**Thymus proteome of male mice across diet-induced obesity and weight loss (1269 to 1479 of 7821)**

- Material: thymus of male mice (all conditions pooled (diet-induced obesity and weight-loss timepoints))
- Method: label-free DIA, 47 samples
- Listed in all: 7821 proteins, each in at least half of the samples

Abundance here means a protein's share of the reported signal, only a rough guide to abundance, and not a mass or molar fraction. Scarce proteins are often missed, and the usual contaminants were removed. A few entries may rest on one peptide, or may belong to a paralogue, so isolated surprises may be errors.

{"gene": "Gps1", "protein_name": "COP9 signalosome complex subunit 1", "amount (ppm)": 100}
{"gene": "Hsdl1", "protein_name": "Inactive hydroxysteroid dehydrogenase-like protein 1", "amount (ppm)": 100}
{"gene": "Rab6a", "protein_name": "Ras-related protein Rab-6A", "amount (ppm)": 100}
{"gene": "Sec23b", "protein_name": "Protein transport protein Sec23B", "amount (ppm)": 100}
{"gene": "Plbd1", "protein_name": "Phospholipase B-like 1", "amount (ppm)": 100}
{"gene": "Cdv3", "protein_name": "Protein CDV3", "amount (ppm)": 100}
{"gene": "Mpc1", "protein_name": "Mitochondrial pyruvate carrier 1", "amount (ppm)": 100}
{"gene": "Abce1", "protein_name": "ATP-binding cassette sub-family E member 1", "amount (ppm)": 100}
{"gene": "Stxbp5", "protein_name": "Syntaxin-binding protein 5", "amount (ppm)": 100}
{"gene": "Ndrg3", "protein_name": "Protein NDRG3", "amount (ppm)": 99}
{"gene": "Numa1", "protein_name": "Nuclear mitotic apparatus protein 1", "amount (ppm)": 99}
{"gene": "Igkc", "protein_name": "Immunoglobulin kappa constant", "amount (ppm)": 99}
{"gene": "Dpp4", "protein_name": "Dipeptidyl peptidase 4", "amount (ppm)": 99}
{"gene": "Idi1", "protein_name": "Isopentenyl-diphosphate Delta-isomerase 1", "amount (ppm)": 99}
{"gene": "Sars1", "protein_name": "Serine--tRNA ligase, cytoplasmic", "amount (ppm)": 99}
{"gene": "Rpl37a", "protein_name": "Large ribosomal subunit protein eL43", "amount (ppm)": 99}
{"gene": "Srsf5", "protein_name": "Serine/arginine-rich splicing factor 5", "amount (ppm)": 99}
{"gene": "Ap1g1", "protein_name": "AP-1 complex subunit gamma-1", "amount (ppm)": 99}
{"gene": "Sun2", "protein_name": "SUN domain-containing protein 2", "amount (ppm)": 99}
{"gene": "Pdcd10", "protein_name": "Programmed cell death protein 10", "amount (ppm)": 99}
{"gene": "Smarca4", "protein_name": "SWI/SNF-related matrix-associated actin-dependent regulator of chromatin subfamily A member 4", "amount (ppm)": 98}
{"gene": "Nckap1l", "protein_name": "Nck-associated protein 1-like", "amount (ppm)": 98}
{"gene": "Prpf31", "protein_name": "U4/U6 small nuclear ribonucleoprotein Prp31", "amount (ppm)": 98}
{"gene": "Vamp2", "protein_name": "Vesicle-associated membrane protein 2", "amount (ppm)": 98}
{"gene": "Ap1b1", "protein_name": "AP-1 complex subunit beta-1", "amount (ppm)": 98}
{"gene": "Twf2", "protein_name": "Twinfilin-2", "amount (ppm)": 98}
{"gene": "Tmx1", "protein_name": "Thioredoxin-related transmembrane protein 1", "amount (ppm)": 98}
{"gene": "Ptpn1", "protein_name": "Tyrosine-protein phosphatase non-receptor type 1", "amount (ppm)": 98}
{"gene": "Acad9", "protein_name": "Complex I assembly factor ACAD9, mitochondrial", "amount (ppm)": 98}
{"gene": "Aspn", "protein_name": "Asporin", "amount (ppm)": 97}
{"gene": "Smchd1", "protein_name": "Structural maintenance of chromosomes flexible hinge domain-containing protein 1", "amount (ppm)": 97}
{"gene": "Wapl", "protein_name": "Wings apart-like protein homolog", "amount (ppm)": 97}
{"gene": "Tmcc3", "protein_name": "Transmembrane and coiled-coil domain protein 3", "amount (ppm)": 97}
{"gene": "Snx5", "protein_name": "Sorting nexin-5", "amount (ppm)": 97}
{"gene": "Dynlrb1", "protein_name": "Dynein light chain roadblock-type 1", "amount (ppm)": 97}
{"gene": "Sgta", "protein_name": "Small glutamine-rich tetratricopeptide repeat-containing protein alpha", "amount (ppm)": 97}
{"gene": "Itih2", "protein_name": "Inter-alpha-trypsin inhibitor heavy chain H2", "amount (ppm)": 97}
{"gene": "Pin1", "protein_name": "Peptidyl-prolyl cis-trans isomerase NIMA-interacting 1", "amount (ppm)": 97}
{"gene": "Sh3kbp1", "protein_name": "SH3 domain-containing kinase-binding protein 1", "amount (ppm)": 97}
{"gene": "Fam107b", "protein_name": "Protein FAM107B", "amount (ppm)": 97}
{"gene": "Psmd5", "protein_name": "26S proteasome non-ATPase regulatory subunit 5", "amount (ppm)": 97}
{"gene": "Crat", "protein_name": "Carnitine O-acetyltransferase", "amount (ppm)": 97}
{"gene": "Frg1", "protein_name": "Protein FRG1", "amount (ppm)": 97}
{"gene": "Bud31", "protein_name": "Protein BUD31 homolog", "amount (ppm)": 97}
{"gene": "Ndufs5", "protein_name": "NADH dehydrogenase [ubiquinone] iron-sulfur protein 5", "amount (ppm)": 97}
{"gene": "Arhgef7", "protein_name": "Rho guanine nucleotide exchange factor 7", "amount (ppm)": 97}
{"gene": "Btf3", "protein_name": "Transcription factor BTF3", "amount (ppm)": 96}
{"gene": "Sec61a1", "protein_name": "Protein transport protein Sec61 subunit alpha isoform 1", "amount (ppm)": 96}
{"gene": "Qars1", "protein_name": "Glutamine--tRNA ligase", "amount (ppm)": 96}
{"gene": "Selenoh", "protein_name": "Selenoprotein H", "amount (ppm)": 96}
{"gene": "Mical1", "protein_name": "[F-actin]-monooxygenase MICAL1", "amount (ppm)": 96}
{"gene": "Atp5f1e", "protein_name": "ATP synthase F(1) complex subunit epsilon, mitochondrial", "amount (ppm)": 96}
{"gene": "Plin3", "protein_name": "Perilipin-3", "amount (ppm)": 95}
{"gene": "Yy1", "protein_name": "Transcriptional repressor protein YY1", "amount (ppm)": 95}
{"gene": "Supt4h1a/Supt4h1b", "protein_name": "Transcription elongation factor SPT4-A", "amount (ppm)": 95}
{"gene": "Sf3a2", "protein_name": "Splicing factor 3A subunit 2", "amount (ppm)": 95}
{"gene": "Rap1b", "protein_name": "Ras-related protein Rap-1b", "amount (ppm)": 95}
{"gene": "Myl1", "protein_name": "Myosin light chain 1/3, skeletal muscle isoform", "amount (ppm)": 95}
{"gene": "Emd", "protein_name": "Emerin", "amount (ppm)": 94}
{"gene": "Mars1", "protein_name": "Methionine--tRNA ligase, cytoplasmic", "amount (ppm)": 94}
{"gene": "Polr2c", "protein_name": "DNA-directed RNA polymerase II subunit RPB3", "amount (ppm)": 94}
{"gene": "Cnn2", "protein_name": "Calponin-2", "amount (ppm)": 94}
{"gene": "Tmem14c", "protein_name": "Transmembrane protein 14C", "amount (ppm)": 94}
{"gene": "Lgals3bp", "protein_name": "Galectin-3-binding protein", "amount (ppm)": 94}
{"gene": "Apeh", "protein_name": "Acylamino-acid-releasing enzyme", "amount (ppm)": 94}
{"gene": "Ncbp1", "protein_name": "Nuclear cap-binding protein subunit 1", "amount (ppm)": 94}
{"gene": "Xpnpep1", "protein_name": "Xaa-Pro aminopeptidase 1", "amount (ppm)": 94}
{"gene": "Plaa", "protein_name": "Phospholipase A-2-activating protein", "amount (ppm)": 94}
{"gene": "Brd2", "protein_name": "Bromodomain-containing protein 2", "amount (ppm)": 94}
{"gene": "Reep5", "protein_name": "Receptor expression-enhancing protein 5", "amount (ppm)": 94}
{"gene": "Pqbp1", "protein_name": "Polyglutamine-binding protein 1", "amount (ppm)": 94}
{"gene": "Hdac2", "protein_name": "Histone deacetylase 2", "amount (ppm)": 94}
{"gene": "Dync1li1", "protein_name": "Cytoplasmic dynein 1 light intermediate chain 1", "amount (ppm)": 94}
{"gene": "Nucks1", "protein_name": "Nuclear ubiquitous casein and cyclin-dependent kinase substrate 1", "amount (ppm)": 94}
{"gene": "Pepd", "protein_name": "Xaa-Pro dipeptidase", "amount (ppm)": 94}
{"gene": "Pip4k2b", "protein_name": "Phosphatidylinositol 5-phosphate 4-kinase type-2 beta", "amount (ppm)": 94}
{"gene": "Sord", "protein_name": "Sorbitol dehydrogenase", "amount (ppm)": 94}
{"gene": "Lck", "protein_name": "Proto-oncogene tyrosine-protein kinase LCK", "amount (ppm)": 94}
{"gene": "Hsdl2", "protein_name": "Hydroxysteroid dehydrogenase-like protein 2", "amount (ppm)": 93}
{"gene": "Wars1", "protein_name": "Tryptophan--tRNA ligase, cytoplasmic", "amount (ppm)": 93}
{"gene": "Wdr82", "protein_name": "WD repeat-containing protein 82", "amount (ppm)": 93}
{"gene": "Timm13", "protein_name": "Mitochondrial import inner membrane translocase subunit Tim13", "amount (ppm)": 93}
{"gene": "Cab39", "protein_name": "Calcium-binding protein 39", "amount (ppm)": 93}
{"gene": "Lpcat3", "protein_name": "Lysophospholipid acyltransferase 5", "amount (ppm)": 93}
{"gene": "Uhrf1", "protein_name": "E3 ubiquitin-protein ligase UHRF1", "amount (ppm)": 93}
{"gene": "Elmo1", "protein_name": "Engulfment and cell motility protein 1", "amount (ppm)": 93}
{"gene": "Umps", "protein_name": "Uridine 5'-monophosphate synthase", "amount (ppm)": 93}
{"gene": "Csnk2a1", "protein_name": "Casein kinase II subunit alpha", "amount (ppm)": 93}
{"gene": "Fip1l1", "protein_name": "Pre-mRNA 3'-end-processing factor FIP1", "amount (ppm)": 93}
{"gene": "Nomo1", "protein_name": "BOS complex subunit NOMO1", "amount (ppm)": 92}
{"gene": "Ipo7", "protein_name": "Importin-7", "amount (ppm)": 92}
{"gene": "H2-DMa", "protein_name": "Class II histocompatibility antigen, M alpha chain", "amount (ppm)": 92}
{"gene": "Ubqln1", "protein_name": "Ubiquilin-1", "amount (ppm)": 92}
{"gene": "Fxr2", "protein_name": "RNA-binding protein FXR2", "amount (ppm)": 92}
{"gene": "Erp44", "protein_name": "Endoplasmic reticulum resident protein 44", "amount (ppm)": 92}
{"gene": "Comt", "protein_name": "Catechol O-methyltransferase", "amount (ppm)": 92}
{"gene": "Me2", "protein_name": "NAD-dependent malic enzyme, mitochondrial", "amount (ppm)": 92}
{"gene": "Cirbp", "protein_name": "Cold-inducible RNA-binding protein", "amount (ppm)": 91}
{"gene": "Kng1", "protein_name": "Kininogen-1", "amount (ppm)": 91}
{"gene": "Pcmt1", "protein_name": "Protein-L-isoaspartate(D-aspartate) O-methyltransferase", "amount (ppm)": 91}
{"gene": "Rab10", "protein_name": "Ras-related protein Rab-10", "amount (ppm)": 91}
{"gene": "Itpa", "protein_name": "Inosine triphosphate pyrophosphatase", "amount (ppm)": 91}
{"gene": "Isyna1", "protein_name": "Inositol-3-phosphate synthase 1", "amount (ppm)": 91}
{"gene": "Ndufa11", "protein_name": "NADH dehydrogenase [ubiquinone] 1 alpha subcomplex subunit 11", "amount (ppm)": 91}
{"gene": "Bak1", "protein_name": "Bcl-2 homologous antagonist/killer", "amount (ppm)": 91}
{"gene": "Lnpep", "protein_name": "Leucyl-cystinyl aminopeptidase", "amount (ppm)": 91}
{"gene": "Psmd8", "protein_name": "26S proteasome non-ATPase regulatory subunit 8", "amount (ppm)": 91}
{"gene": "Nnt", "protein_name": "NAD(P) transhydrogenase, mitochondrial", "amount (ppm)": 91}
{"gene": "Ndufb2", "protein_name": "NADH dehydrogenase [ubiquinone] 1 beta subcomplex subunit 2, mitochondrial", "amount (ppm)": 91}
{"gene": "Rab6b", "protein_name": "Ras-related protein Rab-6B", "amount (ppm)": 90}
{"gene": "Nid1", "protein_name": "Nidogen-1", "amount (ppm)": 90}
{"gene": "Cpt2", "protein_name": "Carnitine O-palmitoyltransferase 2, mitochondrial", "amount (ppm)": 90}
{"gene": "Cdc5l", "protein_name": "Cell division cycle 5-like protein", "amount (ppm)": 90}
{"gene": "Pithd1", "protein_name": "PITH domain-containing protein 1", "amount (ppm)": 90}
{"gene": "Smarcc2", "protein_name": "SWI/SNF complex subunit SMARCC2", "amount (ppm)": 90}
{"gene": "Exosc2", "protein_name": "Exosome complex component RRP4", "amount (ppm)": 90}
{"gene": "Mvp", "protein_name": "Major vault protein", "amount (ppm)": 90}
{"gene": "Lrrc47", "protein_name": "Leucine-rich repeat-containing protein 47", "amount (ppm)": 90}
{"gene": "Timm50", "protein_name": "Mitochondrial import inner membrane translocase subunit TIM50", "amount (ppm)": 90}
{"gene": "Prkcb", "protein_name": "Protein kinase C beta type", "amount (ppm)": 90}
{"gene": "Rprd1b", "protein_name": "Regulation of nuclear pre-mRNA domain-containing protein 1B", "amount (ppm)": 90}
{"gene": "Kif5b", "protein_name": "Kinesin-1 heavy chain", "amount (ppm)": 90}
{"gene": "Prps2", "protein_name": "Ribose-phosphate pyrophosphokinase 2", "amount (ppm)": 90}
{"gene": "Chtop", "protein_name": "Chromatin target of PRMT1 protein", "amount (ppm)": 90}
{"gene": "Tst", "protein_name": "Thiosulfate sulfurtransferase", "amount (ppm)": 90}
{"gene": "Basp1", "protein_name": "Brain acid soluble protein 1", "amount (ppm)": 90}
{"gene": "Vps29", "protein_name": "Vacuolar protein sorting-associated protein 29", "amount (ppm)": 89}
{"gene": "Gng5", "protein_name": "Guanine nucleotide-binding protein G(I)/G(S)/G(O) subunit gamma-5", "amount (ppm)": 89}
{"gene": "Prpf3", "protein_name": "U4/U6 small nuclear ribonucleoprotein Prp3", "amount (ppm)": 89}
{"gene": "Ndufs7", "protein_name": "NADH dehydrogenase [ubiquinone] iron-sulfur protein 7, mitochondrial", "amount (ppm)": 89}
{"gene": "Glb1", "protein_name": "Beta-galactosidase", "amount (ppm)": 89}
{"gene": "Pfn3", "protein_name": "Profilin-3", "amount (ppm)": 89}
{"gene": "Rbmxl1", "protein_name": "RNA binding motif protein, X-linked-like-1", "amount (ppm)": 89}
{"gene": "Safb2", "protein_name": "Scaffold attachment factor B2", "amount (ppm)": 89}
{"gene": "Bzw2", "protein_name": "eIF5-mimic protein 1", "amount (ppm)": 89}
{"gene": "Twf1", "protein_name": "Twinfilin-1", "amount (ppm)": 89}
{"gene": "Ndufb4", "protein_name": "NADH dehydrogenase [ubiquinone] 1 beta subcomplex subunit 4", "amount (ppm)": 89}
{"gene": "Celf2", "protein_name": "CUGBP Elav-like family member 2", "amount (ppm)": 89}
{"gene": "Bclaf1", "protein_name": "Bcl-2-associated transcription factor 1", "amount (ppm)": 88}
{"gene": "Strap", "protein_name": "Serine-threonine kinase receptor-associated protein", "amount (ppm)": 88}
{"gene": "Rad21", "protein_name": "Double-strand-break repair protein rad21 homolog", "amount (ppm)": 88}
{"gene": "Dpm1", "protein_name": "Dolichol-phosphate mannosyltransferase subunit 1", "amount (ppm)": 88}
{"gene": "Map2k2", "protein_name": "Dual specificity mitogen-activated protein kinase kinase 2", "amount (ppm)": 88}
{"gene": "Pip4k2a", "protein_name": "Phosphatidylinositol 5-phosphate 4-kinase type-2 alpha", "amount (ppm)": 88}
{"gene": "Tfam", "protein_name": "Transcription factor A, mitochondrial", "amount (ppm)": 88}
{"gene": "Aco1", "protein_name": "Cytoplasmic aconitate hydratase", "amount (ppm)": 88}
{"gene": "Prpf38b", "protein_name": "Pre-mRNA-splicing factor 38B", "amount (ppm)": 88}
{"gene": "Nipsnap2", "protein_name": "Protein NipSnap homolog 2", "amount (ppm)": 88}
{"gene": "Tmem167a", "protein_name": "Protein kish-A", "amount (ppm)": 88}
{"gene": "Srp9", "protein_name": "Signal recognition particle 9 kDa protein", "amount (ppm)": 88}
{"gene": "Mapk3", "protein_name": "Mitogen-activated protein kinase 3", "amount (ppm)": 88}
{"gene": "Mtarc2", "protein_name": "Mitochondrial amidoxime reducing component 2", "amount (ppm)": 87}
{"gene": "Dtymk", "protein_name": "Thymidylate kinase", "amount (ppm)": 87}
{"gene": "Ppme1", "protein_name": "Protein phosphatase methylesterase 1", "amount (ppm)": 87}
{"gene": "Sfxn3", "protein_name": "Sideroflexin-3", "amount (ppm)": 87}
{"gene": "Glrx", "protein_name": "Glutaredoxin-1", "amount (ppm)": 87}
{"gene": "Hnrnpll", "protein_name": "Heterogeneous nuclear ribonucleoprotein L-like", "amount (ppm)": 87}
{"gene": "Tcerg1", "protein_name": "Transcription elongation regulator 1", "amount (ppm)": 87}
{"gene": "Abcf1", "protein_name": "ATP-binding cassette sub-family F member 1", "amount (ppm)": 87}
{"gene": "Ssr3", "protein_name": "Translocon-associated protein subunit gamma", "amount (ppm)": 87}
{"gene": "Tnk2", "protein_name": "Activated CDC42 kinase 1", "amount (ppm)": 86}
{"gene": "Pak1", "protein_name": "Serine/threonine-protein kinase PAK 1", "amount (ppm)": 86}
{"gene": "Cd3g", "protein_name": "T-cell surface glycoprotein CD3 gamma chain", "amount (ppm)": 86}
{"gene": "Ctnna1", "protein_name": "Catenin alpha-1", "amount (ppm)": 86}
{"gene": "Usp39", "protein_name": "Ubiquitin carboxyl-terminal hydrolase 39", "amount (ppm)": 86}
{"gene": "Zyx", "protein_name": "Zyxin", "amount (ppm)": 86}
{"gene": "Atf1", "protein_name": "Cyclic AMP-dependent transcription factor ATF-1", "amount (ppm)": 86}
{"gene": "Rae1", "protein_name": "mRNA export factor", "amount (ppm)": 86}
{"gene": "S100a4", "protein_name": "Protein S100-A4", "amount (ppm)": 85}
{"gene": "Dkc1", "protein_name": "H/ACA ribonucleoprotein complex subunit DKC1", "amount (ppm)": 85}
{"gene": "Mtdh", "protein_name": "Protein LYRIC", "amount (ppm)": 85}
{"gene": "Rps6ka3", "protein_name": "Ribosomal protein S6 kinase alpha-3", "amount (ppm)": 85}
{"gene": "Timm44", "protein_name": "Mitochondrial import inner membrane translocase subunit TIM44", "amount (ppm)": 85}
{"gene": "Lancl1", "protein_name": "Glutathione S-transferase LANCL1", "amount (ppm)": 85}
{"gene": "Myo1g", "protein_name": "Unconventional myosin-Ig", "amount (ppm)": 85}
{"gene": "Slc29a1", "protein_name": "Equilibrative nucleoside transporter 1", "amount (ppm)": 85}
{"gene": "Eif3j2", "protein_name": "Eukaryotic translation initiation factor 3 subunit J-B", "amount (ppm)": 85}
{"gene": "Wdr5", "protein_name": "WD repeat-containing protein 5", "amount (ppm)": 85}
{"gene": "Lzic", "protein_name": "Protein LZIC", "amount (ppm)": 85}
{"gene": "Hsd17b10", "protein_name": "3-hydroxyacyl-CoA dehydrogenase type-2", "amount (ppm)": 85}
{"gene": "Gfpt1", "protein_name": "Glutamine--fructose-6-phosphate aminotransferase [isomerizing] 1", "amount (ppm)": 85}
{"gene": "Rbm12", "protein_name": "RNA-binding protein 12", "amount (ppm)": 85}
{"gene": "Gmpr2", "protein_name": "GMP reductase 2", "amount (ppm)": 85}
{"gene": "Fscn1", "protein_name": "Fascin", "amount (ppm)": 85}
{"gene": "Lpp", "protein_name": "Lipoma-preferred partner homolog", "amount (ppm)": 85}
{"gene": "Rras", "protein_name": "Ras-related protein R-Ras", "amount (ppm)": 85}
{"gene": "Septin11", "protein_name": "Septin-11", "amount (ppm)": 85}
{"gene": "Epb41l2", "protein_name": "Band 4.1-like protein 2", "amount (ppm)": 85}
{"gene": "Rala", "protein_name": "Ras-related protein Ral-A", "amount (ppm)": 84}
{"gene": "Mfap4", "protein_name": "Microfibril-associated glycoprotein 4", "amount (ppm)": 84}
{"gene": "Poldip3", "protein_name": "Polymerase delta-interacting protein 3", "amount (ppm)": 84}
{"gene": "Calcoco1", "protein_name": "Calcium-binding and coiled-coil domain-containing protein 1", "amount (ppm)": 84}
{"gene": "Fhl1", "protein_name": "Four and a half LIM domains protein 1", "amount (ppm)": 84}
{"gene": "Aldh18a1", "protein_name": "Delta-1-pyrroline-5-carboxylate synthase", "amount (ppm)": 84}
{"gene": "Cops2", "protein_name": "COP9 signalosome complex subunit 2", "amount (ppm)": 84}
{"gene": "Cops4", "protein_name": "COP9 signalosome complex subunit 4", "amount (ppm)": 84}
{"gene": "Slc25a20", "protein_name": "Mitochondrial carnitine/acylcarnitine carrier protein", "amount (ppm)": 84}
{"gene": "Pcca", "protein_name": "Propionyl-CoA carboxylase alpha chain, mitochondrial", "amount (ppm)": 84}
{"gene": "Fyb1", "protein_name": "FYN-binding protein 1", "amount (ppm)": 84}
{"gene": "Snx2", "protein_name": "Sorting nexin-2", "amount (ppm)": 84}
{"gene": "Rfc3", "protein_name": "Replication factor C subunit 3", "amount (ppm)": 84}
{"gene": "Uba3", "protein_name": "NEDD8-activating enzyme E1 catalytic subunit", "amount (ppm)": 83}
{"gene": "Rab21", "protein_name": "Ras-related protein Rab-21", "amount (ppm)": 83}
{"gene": "Tubal3", "protein_name": "Tubulin alpha chain-like 3", "amount (ppm)": 83}
{"gene": "Pmm2", "protein_name": "Phosphomannomutase 2", "amount (ppm)": 83}
{"gene": "Chchd2", "protein_name": "Coiled-coil-helix-coiled-coil-helix domain-containing protein 2", "amount (ppm)": 83}
{"gene": "Eif3h", "protein_name": "Eukaryotic translation initiation factor 3 subunit H", "amount (ppm)": 83}
{"gene": "Csnk2b", "protein_name": "Casein kinase II subunit beta", "amount (ppm)": 83}
{"gene": "Sdhd", "protein_name": "Succinate dehydrogenase [ubiquinone] cytochrome b small subunit, mitochondrial", "amount (ppm)": 83}
{"gene": "Dbt", "protein_name": "Lipoamide acyltransferase component of branched-chain alpha-keto acid dehydrogenase complex, mitochondrial", "amount (ppm)": 83}
{"gene": "Hgs", "protein_name": "Hepatocyte growth factor-regulated tyrosine kinase substrate", "amount (ppm)": 83}